== LOC776067 (Uncharacterized protein) in Gallus gallus ==

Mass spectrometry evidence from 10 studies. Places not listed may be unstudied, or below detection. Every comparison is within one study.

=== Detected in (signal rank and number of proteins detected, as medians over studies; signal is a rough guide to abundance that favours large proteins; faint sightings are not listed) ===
* bursa of Fabricius (Gallus gallus with Reticuloendotheliosis virus)	#160 of 5600 (1 study)
* embryonic fibroblasts	#240 of 2300 (1 study)
* DT40 cells	#430 of 4100 (1 study)
* midbrain	#960 of 5800 (1 study)
* chondrogenic micromass culture	#1000 of 5900 (1 study)
* brain	#2300 of 6300 (1 study)
* liver	#2300 of 5300 (1 study)

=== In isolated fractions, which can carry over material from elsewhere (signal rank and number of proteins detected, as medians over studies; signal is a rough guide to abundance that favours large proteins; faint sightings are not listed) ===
* cultured cells, chromosome scaffold	#63 of 300 (1 study)
* DT40 cells, chromatin	#270 of 4200 (1 study)

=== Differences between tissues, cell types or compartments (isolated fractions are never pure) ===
* Gallus gallus embryo cells | migrasomes (collagen) vs cell body | 2.4-fold lower (n=3)
* Gallus gallus embryo cells | migrasomes (trypsin) vs cell body | 2.3-fold lower (n=2)

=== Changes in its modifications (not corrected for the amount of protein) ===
* S1277+S1281 phosphorylation (A0A3Q2U8L2): chicken embryos (blastoderm) | diapause (cold storage at 16 °C for about a week) vs fresh | 1.9-fold lower (n=3)
* S1277+S1281 phosphorylation (A0A3Q2U8L2): chicken embryos (blastoderm) | 4 h incubation at 37.8 °C vs diapause | 4.1-fold higher (n=3)
* S1281 phosphorylation (A0A3Q2U8L2): chicken embryos (blastoderm) | 4 h incubation at 37.8 °C vs diapause | 2.1-fold higher (n=3)
* S1463 phosphorylation (A0A3Q2U8L2): chicken embryos (blastoderm) | 4 h incubation at 37.8 °C vs diapause | 1.7-fold higher (n=3)